== Ighv3-6 (Ig heavy chain V region 3-6), Mus musculus ==

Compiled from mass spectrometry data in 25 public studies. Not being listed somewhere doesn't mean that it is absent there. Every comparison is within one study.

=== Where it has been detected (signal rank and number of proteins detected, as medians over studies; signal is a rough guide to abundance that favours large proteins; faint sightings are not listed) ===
- blood plasma [#200 of 630 (8 studies, middle half 170 to 310)]
- blood serum [#250 of 950 (2 studies, 250 to 260)]
- urine [#740 of 2000 (1 study)]
- bronchoalveolar lavage fluid [#850 of 1900 (2 studies, 180 to 1500)]
- bloodstream-form parasites (Trypanosoma brucei brucei with Mus musculus) [#2000 of 5300 (1 study)]
- thoracic aorta [#3900 of 7900 (1 study)]
- visceral adipose tissue [#4100 of 8700 (1 study)]
- subcutaneous adipose tissue [#4500 of 8700 (1 study)]
- brown adipose tissue [#4700 of 7900 (1 study)]
- lung [#5400 of 8500 (2 studies, 5300 to 5400)]
- liver [#5000 of 7400 (2 studies)]
- intestinal epithelial cells [#5000 of 7300 (1 study)]
- intestine [#5300 of 8000 (1 study)]

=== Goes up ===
- serum of adult male DBA/2 mice | malaria-associated ARDS at 7 days post-infection vs uninfected control | 3.3× (n=4)
- serum of adult male DBA/2 mice | malaria-associated ARDS at 9 days post-infection vs uninfected control | 6.7× (n=4)
- spleen of C57BL/6J mice | 4 weeks vs 1 week of age | 3.1× (n=10)

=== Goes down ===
- primary B cells from mouse lymph nodes | activated vs naive | quantified only in Naive (n=3)
- B cells purified from lymph nodes of adult C57BL/6 mice | anti-IgM (40 h) vs naive | 4.2× (n=3)
- B cells purified from lymph nodes of adult C57BL/6 mice | anti-IgM + anti-CD40 (40 h) vs naive | 5.6× (n=3)
- B cells purified from lymph nodes of adult C57BL/6 mice | anti-IgM + anti-CD40 + IL-4 (40 h) vs naive | 5.4× (n=3)
- B cells purified from lymph nodes of adult C57BL/6 mice | anti-IgM + IL-4 (40 h) vs naive | 3.6× (n=3)
- blood plasma of UM-HET3 mice | rapamycin vs control | 1.6× (n=26)
- right ventricle of mice | Pkp2 conditional knockout vs control | 1.3× (n=5)